# Glycine max LOC100783078 (isopentenyl-diphosphate Delta-isomerase)

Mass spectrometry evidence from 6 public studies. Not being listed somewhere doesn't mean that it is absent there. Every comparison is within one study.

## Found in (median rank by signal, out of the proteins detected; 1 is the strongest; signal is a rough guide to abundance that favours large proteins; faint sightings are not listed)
* alternative protein food [no. 340 of 4300 (1 study)]
* radicle [no. 290 of 3100 (1 study)]
* tofu [no. 440 of 1300 (1 study)]
* leaf [no. 530 of 1900 (3 studies, 410 to 590)]
* tempeh (microbial community with Glycine max) [no. 480 of 1100 (1 study)]
* miso (microbial community with Glycine max) [no. 600 of 1200 (1 study)]

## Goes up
* leaves of soybean plants (Glycine max); Tetranychus urticae infestation (21 days) vs not infested: 4.4x (n=3)